Title: NGG1 – SAGA complex subunit NGG1 in Saccharomyces cerevisiae

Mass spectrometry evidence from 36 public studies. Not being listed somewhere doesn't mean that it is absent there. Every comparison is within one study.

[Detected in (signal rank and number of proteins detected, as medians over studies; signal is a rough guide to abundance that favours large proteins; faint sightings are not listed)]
colonies  no. 1600 of 2500 (1 study)
cultured cells  no. 2100 of 3900 (30 studies, middle half 1500 to 2400)

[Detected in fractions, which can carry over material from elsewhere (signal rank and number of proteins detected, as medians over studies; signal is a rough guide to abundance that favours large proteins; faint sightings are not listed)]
cultured cells, chromatin  no. 790 of 4300 (2 studies, 470 to 1100)
cultured cells, nucleus  no. 990 of 3400 (1 study)
cultured cells, crude membranes  no. 1000 of 3500 (1 study)

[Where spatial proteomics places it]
nucleus  yeast cells

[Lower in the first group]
Zeocin vs untreated, in wild-type cells, in chromatin fraction of alpha-factor G1-arrested Saccharomyces cerevisiae cells: 1.6-fold (n=3)

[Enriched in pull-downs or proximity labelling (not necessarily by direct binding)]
EWS::FLI1-expressing cells vs empty plasmid cells, anti-EWSR1 pull-down, in anti-EWSR1 immunoprecipitates from Saccharomyces cerevisiae cells: 2.1-fold (n=3)

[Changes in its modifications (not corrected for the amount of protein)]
S134 phosphorylation (P32494): starvation vs exponential growth, in Saccharomyces cerevisiae BY4741 cells: 1.6-fold lower (n=2)